**echA3 Probable enoyl-CoA hydratase EchA3 (Enoyl hydrase) (Unsaturated acyl-CoA hydratase) (Crotonase) in Mycobacterium tuberculosis [I6Y8B5]**

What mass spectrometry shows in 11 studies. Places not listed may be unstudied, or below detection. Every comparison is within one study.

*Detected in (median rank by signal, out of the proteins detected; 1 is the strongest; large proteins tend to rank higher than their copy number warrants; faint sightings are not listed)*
• cultured cells	#160 of 2100 (10 studies, middle half 80 to 210)

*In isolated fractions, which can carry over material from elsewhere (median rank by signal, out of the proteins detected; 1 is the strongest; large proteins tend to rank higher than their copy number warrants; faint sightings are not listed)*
• cultured cells, culture medium	#120 of 760 (2 studies, 94 to 150)

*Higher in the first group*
• culture filtrate of Mycobacterium tuberculosis clinical isolate S169 cultures; acid stress pH 4.5 vs pH 6.5: 3.4-fold (n=3)